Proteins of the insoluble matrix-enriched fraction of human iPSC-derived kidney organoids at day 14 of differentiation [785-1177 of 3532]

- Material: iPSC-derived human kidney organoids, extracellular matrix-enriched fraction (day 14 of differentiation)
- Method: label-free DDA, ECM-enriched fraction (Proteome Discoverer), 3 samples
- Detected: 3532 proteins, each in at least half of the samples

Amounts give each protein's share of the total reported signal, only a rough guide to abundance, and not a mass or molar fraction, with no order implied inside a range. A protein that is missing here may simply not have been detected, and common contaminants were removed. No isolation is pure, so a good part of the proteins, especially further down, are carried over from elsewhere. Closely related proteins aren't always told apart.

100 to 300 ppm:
gene	protein	annotated in
A0A087WUC6	Signal peptidase complex subunit 2	
A0A0J9YYL3	poly(U)-binding-splicing factor PUF60	
A8K129	cDNA FLJ75032, highly similar to Homo sapiens unc-84 homolog B (C. elegans) (UNC84B), mRNA	
ABCE1	ATP-binding cassette sub-family E member 1	cytoplasm and mitochondrion
ACSF2	Medium-chain acyl-CoA ligase ACSF2, mitochondrial	mitochondrion
AK2	Adenylate kinase 2, mitochondrial	mitochondrion
AKR1B1	Aldo-keto reductase family 1 member B1	cytoplasm
ANP32E	Acidic leucine-rich nuclear phosphoprotein 32 family member E	cytoplasm and nucleus
ARL8B	cDNA FLJ56285, highly similar to ADP-ribosylation factor-like protein 8B	
ARPC1B	Actin-related protein 2/3 complex subunit 1B	cytoplasm and cytoskeleton
ASS1	Argininosuccinate synthase	cytoplasm and cytosol
ATP2B4	Plasma membrane calcium-transporting ATPase 4	cell membrane and cell projection
ATP5MG	ATP synthase F(0) complex subunit g, mitochondrial	mitochondrion
ATP6V1A	V-type proton ATPase catalytic subunit A	cytoplasm and cytosol
B4DEA8	cDNA FLJ56425, highly similar to Very-long-chain specific acyl-CoAdehydrogenase, mitochondrial	
BDH2	Dehydrogenase/reductase SDR family member 6	cytoplasm
BGN	biglycan	
BZW1	eIF5-mimic protein 2	
CALU	Calumenin	endoplasmic reticulum and Golgi
CAPN1	Calpain 1, (Mu/I) large subunit, isoform CRA_a	
CDK1	Cyclin-dependent kinase 1	nucleus and cytoplasm
CHAMP1	Chromosome alignment-maintaining phosphoprotein 1	nucleus and chromosome
COL26A1	Collagen alpha-1(XXVI) chain	secreted and extracellular space
COL5A2	Collagen alpha-2(V) chain	secreted and extracellular space
COQ6	Ubiquinone biosynthesis monooxygenase COQ6, mitochondrial	mitochondrion and Golgi
CORO1C	Coronin-1C	cell membrane and cell projection
COX2	Cytochrome c oxidase subunit 2	
COX6C	Cytochrome c oxidase subunit 6C	mitochondrion
CPSF6	Cleavage and polyadenylation-specificity factor subunit 6	
CSDE1	Cold shock domain-containing protein E1	cytoplasm and stress granule
DDX18	ATP-dependent RNA helicase DDX18	nucleus and nucleolus
DDX19A	ATP-dependent RNA helicase DDX19A	
DNAJA2	DnaJ homolog subfamily A member 2	membrane
DPP7	Dipeptidyl peptidase 2	lysosome and cytoplasmic vesicle
DYNLL1	Dynein light chain 1, cytoplasmic	cytoplasm and cytoskeleton
ECI1	Enoyl-CoA delta isomerase 1, mitochondrial	mitochondrion
EIF6	Eukaryotic translation initiation factor 6	cytoplasm and nucleus
EMILIN3	EMILIN-3	secreted and extracellular space
ENPEP	aminopeptidase	
ESYT1	cDNA FLJ12728 fis, clone NT2RP2000040, highly similar to Protein FAM62A	
ETFB	Electron transfer flavoprotein subunit beta	mitochondrion
FAM98B	Protein FAM98B	nucleus and cytoplasm
FARP1	FERM, ARHGEF and pleckstrin domain-containing protein 1	cell membrane and synapse
FARSB	Phenylalanine--tRNA ligase beta subunit	cytoplasm
FAU	Ubiquitin-like FUBI-ribosomal protein eS30 fusion protein	cytoplasm and nucleus
FERMT2	Fermitin family homolog 2	cytoplasm and cell cortex
GFPT1	Glutamine--fructose-6-phosphate aminotransferase [isomerizing] 1	
GMPS	GMP synthase [glutamine-hydrolyzing]	cytoplasm and cytosol
GPD1	Glycerol-3-phosphate dehydrogenase [NAD(+)], cytoplasmic	cytoplasm
GSPT1	cDNA, FLJ96276, highly similar to Homo sapiens G1 to S phase transition 1 (GSPT1), mRNA	
GSR	Glutathione reductase, mitochondrial	mitochondrion and cytoplasm
GSTK1	Glutathione S-transferase kappa	
GSTO1	Glutathione S-transferase omega-1	cytoplasm and cytosol
GTPBP4	GTP-binding protein 4	nucleus and nucleolus
HIBCH	3-hydroxyisobutyryl-CoA hydrolase, mitochondrial	mitochondrion
HMGCS1	Hydroxymethylglutaryl-CoA synthase, cytoplasmic	cytoplasm
KARS1	Lysine--tRNA ligase	cytoplasm and cytosol
KCTD12	cDNA FLJ46506 fis, clone THYMU3030752, highly similar to BTB/POZ domain-containing protein KCTD12	
LBR	Delta(14)-sterol reductase LBR	nucleus and endoplasmic reticulum
LMAN2	cDNA FLJ75774, highly similar to Homo sapiens lectin, mannose-binding 2 (LMAN2), mRNA	
LRRC47	Leucine-rich repeat-containing protein 47	
LRRC59	Leucine-rich repeat-containing protein 59	microsome membrane and endoplasmic reticulum
LSM6	U6 snRNA-associated Sm-like protein LSm6	cytoplasm and nucleus
MAGT1	Dolichyl-diphosphooligosaccharide--protein glycosyltransferase subunit MAGT1	cell membrane and endoplasmic reticulum
MDC1		
MIF	Macrophage migration inhibitory factor	secreted and cytoplasm
MRTO4	mRNA turnover protein 4 homolog	nucleus and nucleolus
MYH3	Myosin-3	cytoplasm and myofibril
NAT10	RNA cytidine acetyltransferase	nucleus and nucleolus
NDUFA12	NADH dehydrogenase [ubiquinone] 1 alpha subcomplex subunit 12	mitochondrion
NDUFS5	NADH dehydrogenase [ubiquinone] iron-sulfur protein 5	mitochondrion
NUP155	Nuclear pore complex protein Nup155	nucleus and nuclear pore complex
NUP205	Nuclear pore complex protein Nup205	nucleus and nuclear pore complex
PBRM1	Protein polybromo-1	nucleus
PC	Pyruvate carboxylase, mitochondrial	mitochondrion
PELP1	Proline-, glutamic acid- and leucine-rich protein 1	nucleus and nucleolus
PES1	Pescadillo homolog	
PLOD1		
PPP1CB	Serine/threonine-protein phosphatase PP1-beta catalytic subunit	cytoplasm and nucleus
PRDX4	Peroxiredoxin-4	cytoplasm and endoplasmic reticulum
PRKAR2A	cDNA FLJ75444, highly similar to Homo sapiens protein kinase, cAMP-dependent, regulatory, type II, alpha (PRKAR2A), mRNA	
PRPF6	Pre-mRNA-processing factor 6	nucleus and nucleoplasm
PSMA5	Proteasome subunit alpha type	
PSMD4	26S proteasome non-ATPase regulatory subunit 4	
PYCR1	Pyrroline-5-carboxylate reductase 1, mitochondrial	mitochondrion
RAB18	Ras-related protein Rab-18	endoplasmic reticulum and Golgi
RAB1A	Ras-related protein Rab-1A	Golgi and endoplasmic reticulum
RAB6A	RAB6A protein	
RAD21	Double-strand-break repair protein rad21 homolog	nucleus and chromosome
RBM8A	RNA-binding protein 8A	nucleus and cytoplasm
RCC1	Regulator of chromosome condensation	nucleus and chromosome
RDX	Radixin	cell membrane and cytoplasm
RECQL	ATP-dependent DNA helicase Q1	nucleus
RNH1	Ribonuclease inhibitor	cytoplasm and nucleus
RPA1	Replication protein A 70 kDa DNA-binding subunit	nucleus and pml body
RPL36AL	Ribosomal protein eL42-like	cytoplasm
RSF1	Remodeling and spacing factor 1	nucleus
SAR1A	Small COPII coat GTPase SAR1A	endoplasmic reticulum and Golgi
SEC23A	protein transport protein Sec23A	
SEC61B	Protein transport protein Sec61 subunit beta	endoplasmic reticulum
SELENOH	Selenoprotein H	
SERBP1	SERPINE1 mRNA-binding protein 1	cytoplasm and nucleus
SLIRP	SRA stem-loop-interacting RNA-binding protein, mitochondrial	
SMARCC1	SWI/SNF related, matrix associated, actin dependent regulator of chromatin, subfamily c, member 1	
SMCHD1	Structural maintenance of chromosomes flexible hinge domain-containing protein 1	chromosome
SSR4	Translocon-associated protein subunit delta	endoplasmic reticulum
STOML2	Stomatin-like protein 2, mitochondrial	cell membrane and mitochondrion
STRAP	Serine-threonine kinase receptor-associated protein	cytoplasm and nucleus
STT3B	Dolichyl-diphosphooligosaccharide--protein glycosyltransferase subunit STT3B	endoplasmic reticulum
THOC2	THO complex subunit 2	nucleus and cytoplasm
TMED9	cDNA, FLJ93804, highly similar to Homo sapiens gp25L2 protein (HSGP25L2G), mRNA	
TRA2A	Transformer-2 protein homolog alpha	nucleus
TXN	Thioredoxin	nucleus and cytoplasm
U2SURP	U2 snRNP-associated SURP motif-containing protein	nucleus
UPF1	Regulator of nonsense transcripts 1	cytoplasm and p-body
USP14	Ubiquitin carboxyl-terminal hydrolase 14	cytoplasm and cell membrane
USP9X	Ubiquitin carboxyl-terminal hydrolase 9X	cytoplasm and cytosol
VPS29	Vacuolar protein sorting-associated protein 29	
YWHAH	14-3-3 protein eta	

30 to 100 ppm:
symbol	name	annotated in
A0A087WUQ6	Glutathione peroxidase	
A0A096LPI6	Uncharacterized protein	
A0A1W2PPZ5	Transcription elongation factor A protein 1	
AASS	Alpha-aminoadipic semialdehyde synthase, mitochondrial	mitochondrion
ABCF1	ATP-binding cassette sub-family F member 1	cytoplasm and nucleus
ABHD14A-ACY1	ABHD14A-ACY1 readthrough	
ACAD9	Complex I assembly factor ACAD9, mitochondrial	mitochondrion
ACSL4	Long-chain-fatty-acid--CoA ligase 4	mitochondrion and peroxisome
AEBP1	Adipocyte enhancer-binding protein 1	secreted and cytoplasm
AFG3L2	Mitochondrial inner membrane m-AAA protease component AFG3L2	mitochondrion
AGPS	Alkyldihydroxyacetonephosphate synthase, peroxisomal	peroxisome
AK3	GTP:AMP phosphotransferase AK3, mitochondrial	mitochondrion
AKR1C3	Aldo-keto reductase family 1 member C3	
ALDH1B1	Aldehyde dehydrogenase X, mitochondrial	mitochondrion
ALDH3A2	Aldehyde dehydrogenase family 3 member A2	microsome membrane and endoplasmic reticulum
ALDOC	Fructose-bisphosphate aldolase C	
ANXA7	Annexin	
APRT	Adenine phosphoribosyltransferase	cytoplasm
AQR	RNA helicase aquarius	nucleus and nucleoplasm
ARID1A	AT-rich interactive domain-containing protein 1A	
ARL6IP5	PRA1 family protein	
ARPC5	Actin-related protein 2/3 complex subunit 5	cytoplasm and cytoskeleton
ASPH	Aspartyl/asparaginyl beta-hydroxylase	endoplasmic reticulum and sarcoplasmic reticulum membrane
ATAD2B	ATPase family AAA domain-containing protein 2B	nucleus
ATP1B1	Sodium/potassium-transporting ATPase subunit beta-1	cell membrane and apical cell membrane
ATP5J2-PTCD1	ATP5J2-PTCD1 readthrough	
ATP5MK	ATP synthase F(0) complex subunit k, mitochondrial	mitochondrion
ATP5PD	ATP synthase peripheral stalk subunit d, mitochondrial	mitochondrion
ATP6V1B2	V-type proton ATPase subunit B, brain isoform	apical cell membrane and melanosome
ATRX	Transcriptional regulator ATRX	nucleus and chromosome
BAX	Apoptosis regulator BAX	mitochondrion and cytoplasm
BLVRA	Biliverdin reductase A	cytoplasm and cytosol
BMP1	Bone morphogenetic protein 1	Golgi and secreted
BMS1	Ribosome biogenesis protein BMS1 homolog	nucleus and nucleolus
BOP1	Ribosome biogenesis protein BOP1	
BRD3	Bromodomain-containing protein 3	nucleus and chromosome
BRIX1	Ribosome biogenesis protein BRX1 homolog	nucleus and nucleolus
CACYBP	Calcyclin-binding protein	nucleus and cytoplasm
CAMK2D	Calcium/calmodulin-dependent protein kinase type II subunit delta	
CAPG	Macrophage-capping protein	nucleus and cytoplasm
CAPN2	Calpain-2 catalytic subunit	cytoplasm and cell membrane
CAPRIN1	Caprin-1	cytoplasm and cytoplasmic ribonucleoprotein granule
CASK	Peripheral plasma membrane protein CASK	nucleus and cytoplasm
CCAR1	Cell division cycle and apoptosis regulator protein 1	cytoplasm and perinuclear region
CCDC47	PAT complex subunit CCDC47	endoplasmic reticulum and rough endoplasmic reticulum membrane
CD63	tetraspanin	
CDC5L	cDNA FLJ16777 fis, clone BRHIP2029567, highly similar to Cell division cycle 5-like protein	
CDK11A	Cyclin-dependent kinase 11A	cytoplasm and nucleus
CLIC4	chloride intracellular channel protein	
CLIC5	Chloride intracellular channel protein 5	cytoplasm and cytoskeleton
CMAS	N-acylneuraminate cytidylyltransferase	nucleus
CNP	2',3'-cyclic-nucleotide 3'-phosphodiesterase	membrane and melanosome
COL5A1	Collagen alpha-1(V) chain	secreted and extracellular space
COLGALT1	Procollagen galactosyltransferase 1	endoplasmic reticulum
CPNE1	Copine-1	
CPNE3	Copine-3	nucleus and cytoplasm
CPS1	Carbamoyl-phosphate synthase [ammonia], mitochondrial	mitochondrion and nucleus
CPSF1	Cleavage and polyadenylation specificity factor subunit 1	nucleus and nucleoplasm
CPSF7	Cleavage and polyadenylation specificity factor subunit 7	nucleus and cytoplasm
CPVL	carboxypeptidase	
CSTF1	Cleavage stimulation factor subunit 1	nucleus
CTBP1	C-terminal binding protein 1	
CTBP2	C-terminal-binding protein 2	nucleus and synapse
CTNNBL1	Beta-catenin-like protein 1	nucleus and cytoplasm
CTPS1	CTP synthase 1	cytoplasm and cytosol
CTR9	cDNA FLJ76427, highly similar to Homo sapiens SH2 domain binding protein 1 (tetratricopeptide repeat containing) (SH2BP1), mRNA	
CUBN	Cubilin	apical cell membrane and cell membrane
CYB5R1	NADH-cytochrome b5 reductase 1	membrane
CYP51A1	Lanosterol 14-alpha demethylase	endoplasmic reticulum and microsome membrane
DBNL	Drebrin-like protein	cytoplasm and cytoskeleton
DCTN1	Dynactin subunit 1	cytoplasm and cytoskeleton
DCXR	L-xylulose reductase	
DDX27	Probable ATP-dependent RNA helicase DDX27	nucleus and nucleolus
DDX50	ATP-dependent RNA helicase DDX50	nucleus and nucleolus
DHX30	ATP-dependent RNA helicase DHX30	cytoplasm and mitochondrion
DNAJB1	DNAJB1 protein	
DNAJC11	cDNA FLJ59729, highly similar to DnaJ homolog subfamily C member 11	
DNAJC8	DnaJ homolog subfamily C member 8	nucleus
DNAJC9	DnaJ homolog subfamily C member 9	nucleus and cytoplasm
DNM1L	Dynamin-1-like protein	cytoplasm and cytosol
DPM1	Dolichol-phosphate mannosyltransferase subunit 1	
EEF1B2	Elongation factor 1-beta	
EFNB1	Ephrin-B1	cell membrane and membrane raft
EHD1	EH domain-containing protein 1	recycling endosome membrane and early endosome membrane
EHMT1	Histone-lysine N-methyltransferase EHMT1	nucleus and chromosome
EHMT2	Histone-lysine N-methyltransferase EHMT2	
EIF1AX	Eukaryotic translation initiation factor 1A, X-chromosomal	cytoplasm
EIF3F	Eukaryotic translation initiation factor 3 subunit F	
EIF4A2	Eukaryotic initiation factor 4A-II	
EIF4G2	cDNA FLJ59571, highly similar to Eukaryotic translation initiation factor 4gamma 2	
EIF5	EIF5 protein	
EMD	Emerin	nucleus
EML4	Echinoderm microtubule-associated protein-like 4	cytoplasm and cytoskeleton
EPB41L2	band 4.1-like protein 2	
ERGIC1	Endoplasmic reticulum-Golgi intermediate compartment protein 1	endoplasmic reticulum and Golgi
ERP29	Endoplasmic reticulum resident protein 29	endoplasmic reticulum and melanosome
F5H5P2	2-oxoisovalerate dehydrogenase subunit alpha	
FBLN1	Fibulin-1	
FBN3	fibrillin 3	
FDFT1	Squalene synthase	endoplasmic reticulum
FDXR	NADPH:adrenodoxin oxidoreductase, mitochondrial	
FEN1	Flap endonuclease 1	nucleus and nucleolus
FYTTD1	UAP56-interacting factor	nucleus and nucleoplasm
G3BP2	Ras GTPase-activating protein-binding protein 2	cytoplasm and stress granule
GAA	Lysosomal alpha-glucosidase	lysosome
GALNT2	Polypeptide N-acetylgalactosaminyltransferase 2	Golgi and secreted
GARS1	Glycine--tRNA ligase	cytoplasm and cell projection
GCDH	Glutaryl-CoA dehydrogenase, mitochondrial	mitochondrion
GGH	Gamma-glutamyl hydrolase	secreted and extracellular space
GLIPR2	Golgi-associated plant pathogenesis-related protein 1	Golgi
GLO1	Lactoylglutathione lyase	
GLOD4	CGI-150 protein	
GLS	Glutaminase kidney isoform, mitochondrial	mitochondrion and cytoplasm
GNL3	Guanine nucleotide binding protein-like 3 (Nucleolar), isoform CRA_b	
GPC2	Glypican-2	cell membrane and secreted
GSTM1	Glutathione S-transferase Mu 1	cytoplasm
GSTM3	Glutathione S-transferase Mu 3	cytoplasm
GTF3C1	General transcription factor 3C polypeptide 1	nucleus
H0YHG0	DnaJ homolog subfamily C member 14	
HAT1	Histone acetyltransferase type B catalytic subunit	nucleus and mitochondrion
HDGFL2	Hepatoma-derived growth factor-related protein 2	nucleus and cytoplasm
HDGFL3	Hepatoma-derived growth factor-related protein 3	nucleus
HIBADH	3-hydroxyisobutyrate dehydrogenase, mitochondrial	mitochondrion
HLA-A	HLA class I histocompatibility antigen, A alpha chain	cell membrane and endoplasmic reticulum
HMGA1	High mobility group AT-hook 1, isoform CRA_b	
HNRNPLL	Heterogeneous nuclear ribonucleoprotein L-like	
HSPH1	Heat shock protein 105 kDa	cytoplasm
IK	Chondrosarcoma-associated protein 2	
ILK	Integrin-linked protein kinase	
ISYNA1	Inositol-3-phosphate synthase 1	cytoplasm
J3KR44	Ubiquitin thioesterase	
JUP	Junction plakoglobin	cell junction and adherens junction
KDM1A	Lysine-specific histone demethylase 1A	nucleus and chromosome
KPNA2	Importin subunit alpha-1	cytoplasm and nucleus
KTN1	Kinectin	endoplasmic reticulum
LANCL1	Lancl1 protein	
LIG3	DNA ligase 3	mitochondrion and nucleus
LIPG	Endothelial lipase	secreted
LSM4	U6 snRNA-associated Sm-like protein LSm4	
LSS	Lanosterol synthase	endoplasmic reticulum
MAGED2	Melanoma-associated antigen D2	
MAOA	amine oxidase	
MAP1B	microtubule-associated protein 1B, isoform CRA_b	
MAP2K2	Dual specificity mitogen-activated protein kinase kinase 2	cytoplasm and membrane
MAPRE1	cDNA FLJ52068, highly similar to Microtubule-associated protein RP/EB family member 1	
MAT2B	Methionine adenosyltransferase 2 subunit beta	
MCCC2	Methylcrotonoyl-CoA carboxylase beta chain, mitochondrial	mitochondrion
MLEC	Malectin	endoplasmic reticulum
MMP14	matrix metalloproteinase 14 (membrane-inserted)	
MOV10	Helicase MOV-10	cytoplasm and p-body
MPST	3-mercaptopyruvate sulfurtransferase	cytoplasm and mitochondrion
MTA1	Metastasis-associated protein MTA1	
MTA2	Metastasis-associated protein MTA2	nucleus
MTX1	Metaxin-1	membrane and mitochondrion
MXRA5	Matrix-remodeling-associated protein 5	secreted
MYO1C	Unconventional myosin-Ic	cytoplasm and nucleus
MYOF	Myoferlin	cell membrane and nucleus
NACA	Nascent polypeptide-associated complex subunit alpha, muscle-specific form	cytoplasm and nucleus
NANS	N-acetylneuraminate-9-phosphate synthase	
NAPA	Alpha-soluble NSF attachment protein	cell membrane
NCBP1	Nuclear cap-binding protein subunit 1	nucleus and cytoplasm
NCLN	Nicalin	
NDUFA7	NDUFA7 protein	
NDUFB9	NADH dehydrogenase [ubiquinone] 1 beta subcomplex subunit 9	mitochondrion
NDUFS3	NADH dehydrogenase [ubiquinone] iron-sulfur protein 3, mitochondrial	mitochondrion
NDUFV2	NADH dehydrogenase (ubiquinone) flavoprotein 2, 24kDa	
NOP2	28S rRNA (cytosine(4447)-C(5))-methyltransferase	nucleus and nucleolus
NQO1	NAD(P)H dehydrogenase [quinone] 1	
NRP2	Neuropilin-2	membrane and secreted
NSFL1C	cDNA FLJ36526 fis, clone TRACH2003347, highly similar to NSFL1 cofactor p47	
NSUN2	RNA cytosine C(5)-methyltransferase NSUN2	nucleus and nucleolus
NTPCR	Cancer-related nucleoside-triphosphatase	
NUDC	Nuclear migration protein nudC	cytoplasm and cytoskeleton
NUP107	Nuclear pore complex protein Nup107	nucleus and nuclear pore complex
NUP98	Nuclear pore complex protein Nup98-Nup96	nucleus and nuclear pore complex
NUTF2	Nuclear transport factor 2	cytoplasm and cytosol
NXF1	Nuclear RNA export factor 1	nucleus and nucleoplasm
OCIAD1	OCIA domain-containing protein 1	endosome
OLA1	Obg-like ATPase 1	cytoplasm and nucleus
PAFAH1B3	Platelet-activating factor acetylhydrolase IB subunit alpha1	cytoplasm
PAK2	Serine/threonine-protein kinase PAK 2	cytoplasm and nucleus
PAPSS1	Bifunctional 3'-phosphoadenosine 5'-phosphosulfate synthase 1	
PCCA	cDNA, FLJ96567, highly similar to Homo sapiens propionyl Coenzyme A carboxylase, alpha polypeptide(PCCA), mRNA	
PDGFRB	Platelet-derived growth factor receptor beta	cell membrane and cytoplasmic vesicle
PGAM5	Serine/threonine-protein phosphatase PGAM5, mitochondrial	mitochondrion
PHF5A	PHD finger-like domain-containing protein 5A	nucleus
PHF6	PHD finger protein 6	nucleus and nucleolus
PIN1	Peptidyl-prolyl cis-trans isomerase NIMA-interacting 1	nucleus and cytoplasm
PLD3	5'-3' exonuclease PLD3	endoplasmic reticulum and lysosome
PLPBP	Pyridoxal phosphate homeostasis protein	
PLRG1	Pleiotropic regulator 1	nucleus
PMPCA	Mitochondrial-processing peptidase subunit alpha	mitochondrion
POLDIP3	Polymerase delta-interacting protein 3	nucleus and cytoplasm
POR	NADPH--cytochrome P450 reductase	
POSTN	Periostin	Golgi and secreted
PPP2CA	Serine/threonine-protein phosphatase 2A catalytic subunit alpha isoform	cytoplasm and nucleus
PRCP	Lysosomal Pro-X carboxypeptidase	lysosome
PRKCI	Protein kinase C iota type	cytoplasm and membrane
PRPF31	U4/U6 small nuclear ribonucleoprotein Prp31	nucleus and cajal body
PRPF4	cDNA, FLJ93619, highly similar to Homo sapiens PRP4 pre-mRNA processing factor 4 homolog (yeast) (PRPF4), mRNA	
PRPF40A	Pre-mRNA-processing factor 40 homolog A	nucleus
PRPS1	Ribose-phosphate pyrophosphokinase 1	
PRRX1	Paired mesoderm homeobox protein 1	
PSMA2	Proteasome subunit alpha type-2	cytoplasm and nucleus
PSMB2	Proteasome subunit beta type-2	cytoplasm and nucleus
PSMB4	Proteasome subunit beta type-4	cytoplasm and nucleus
PSMB7	Proteasome subunit beta type-7	cytoplasm and nucleus
PSMD8	26S proteasome non-ATPase regulatory subunit 8	
PUM1	cDNA FLJ54549, highly similar to Pumilio homolog 1	
PWP2	Periodic tryptophan protein 2 homolog	nucleus and nucleolus
PYGB	Glycogen phosphorylase, brain form	
RAB10	Ras-related protein Rab-10	cytoplasmic vesicle membrane and Golgi
RAC3	Ras-related C3 botulinum toxin substrate 3	cytoplasm and endomembrane system
RAE1	mRNA export factor RAE1	cytoplasm and nucleus
RALA	Ras-related protein Ral-A	cell membrane and cleavage furrow
RAP1B	Ras-related protein Rap-1b	cell membrane and cytoplasm
RBBP4	Histone-binding protein RBBP4	nucleus and chromosome
RBM12	RNA-binding protein 12	nucleus
RBM12B	RNA-binding protein 12B	
RBM19	Probable RNA-binding protein 19	nucleus and nucleolus
RBM22	Pre-mRNA-splicing factor RBM22	nucleus and cytoplasm
RBM25	RNA-binding protein 25	nucleus and cytoplasm
RFC3	Replication factor C subunit 3	nucleus
RPF2	Ribosome production factor 2 homolog	nucleus and nucleolus
RPL38	Large ribosomal subunit protein eL38	cytoplasm
RPRD1B	Regulation of nuclear pre-mRNA domain-containing protein 1B	nucleus
RRP12	RRP12-like protein	nucleus and nucleolus
SACM1L	Phosphatidylinositol-3-phosphatase SAC1	endoplasmic reticulum and Golgi
SAE1	SUMO-activating enzyme subunit 1	nucleus
SDHB	Succinate dehydrogenase [ubiquinone] iron-sulfur subunit, mitochondrial	mitochondrion
SEC13	Protein SEC13 homolog	cytoplasmic vesicle and copii-coated vesicle membrane
SEC24C	cDNA FLJ60345, highly similar to Protein transport protein Sec24C	
SF3B6	Splicing factor 3B subunit 6	nucleus
SKIC8	Superkiller complex protein 8	nucleus and cytoplasm
SLTM	SAFB-like transcription modulator	nucleus
SMARCA1	SWI/SNF-related matrix-associated actin-dependent regulator of chromatin subfamily A member 1	nucleus and chromosome
SMC2	Structural maintenance of chromosomes protein	
SMC4	Structural maintenance of chromosomes protein 4	nucleus and cytoplasm
SNRPB2	U2 small nuclear ribonucleoprotein B''	nucleus
SNRPG	SNRPG protein	
SNX3	Sorting nexin-3	early endosome and cytoplasmic vesicle
SNX6	Sorting nexin-6	early endosome and early endosome membrane
SRP72	Signal recognition particle subunit SRP72	cytoplasm and endoplasmic reticulum
SRRM2	Serine/arginine repetitive matrix protein 2	nucleus
SRSF5	Serine/arginine-rich splicing factor 5	nucleus
SSR1	Translocon-associated protein subunit alpha	endoplasmic reticulum
STMN1	Stathmin	cytoplasm and cytoskeleton
STT3A	Dolichyl-diphosphooligosaccharide--protein glycosyltransferase subunit STT3A	endoplasmic reticulum
SUPT5H	Transcription elongation factor SPT5	nucleus
SUPT6H	Transcription elongation factor SPT6	nucleus
SURF4	Surfeit locus protein 4	endoplasmic reticulum and Golgi
TBCB	Tubulin-folding cofactor B	cytoplasm and cytoskeleton
TEX10	Testis-expressed protein 10	nucleus and nucleoplasm
TIAL1	Nucleolysin TIAR	nucleus and cytoplasm
TM9SF3	Transmembrane 9 superfamily member 3	membrane
TMED7	Transmembrane emp24 domain-containing protein 7	endoplasmic reticulum and Golgi
TMEM43	Transmembrane protein 43	endoplasmic reticulum and nucleus
TPM4	Tropomyosin alpha-4 chain	cytoplasm and cytoskeleton
TRIM71	E3 ubiquitin-protein ligase TRIM71	cytoplasm and p-body
TUBB6	Tubulin beta-6 chain	cytoplasm and cytoskeleton
UBE2V2	Ubiquitin-conjugating enzyme E2 variant 2	
UGP2	UTP--glucose-1-phosphate uridylyltransferase	
UQCRB	Cytochrome b-c1 complex subunit 7	mitochondrion
USO1	General vesicular transport factor p115	cytoplasm and cytosol
USP7	Ubiquitin carboxyl-terminal hydrolase 7	nucleus and cytoplasm
VAPA	cDNA FLJ78586, highly similar to Homo sapiens VAMP (vesicle-associated membrane protein)-associated protein A, 33kDa (VAPA), mRNA	
WDR18	WD repeat-containing protein 18	nucleus and nucleolus
WDR5	WD repeat-containing protein 5	nucleus
WDR82	WD repeat-containing protein 82	nucleus and chromosome
YARS1	Tyrosine--tRNA ligase, cytoplasmic	cytoplasm and nucleus
YLPM1	YLP motif-containing protein 1	nucleus
ZCCHC3	Zinc finger CCHC domain-containing protein 3	cytoplasm
ZFR	zinc finger RNA binding protein	
ZMYM3	Zinc finger MYM-type protein 3	nucleus